# Oryza sativa ENO1, Enolase

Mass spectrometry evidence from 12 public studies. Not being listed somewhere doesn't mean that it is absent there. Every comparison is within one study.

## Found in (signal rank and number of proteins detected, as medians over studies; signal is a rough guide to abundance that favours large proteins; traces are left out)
* cultured cells; no. 1 of 1900 (1 study)
* shoot; no. 21 of 4300 (1 study)
* shoot (Oryza sativa with Rhizoctonia solani); no. 22 of 4300 (1 study)
* seedling; no. 28 of 4200 (1 study)
* seed; no. 40 of 6000 (1 study)
* anther; no. 22 of 1700 (1 study)
* leaf; no. 170 of 4500 (8 studies, middle half 110 to 300)
* leaf (Oryza sativa with Schizotetranychus oryzae); no. 70 of 510 (1 study)
* leaf (Oryza sativa with Magnaporthe oryzae); no. 280 of 2300 (1 study)

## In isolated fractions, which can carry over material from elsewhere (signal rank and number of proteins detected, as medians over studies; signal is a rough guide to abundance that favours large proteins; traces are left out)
* shoot, extracellular vesicles; no. 120 of 3900 (1 study)
* shoot, extracellular vesicles (Oryza sativa with Rhizoctonia solani); no. 130 of 3300 (1 study)

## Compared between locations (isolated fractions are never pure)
* seed vs leaf, in Oryza sativa: 2× higher (n=3)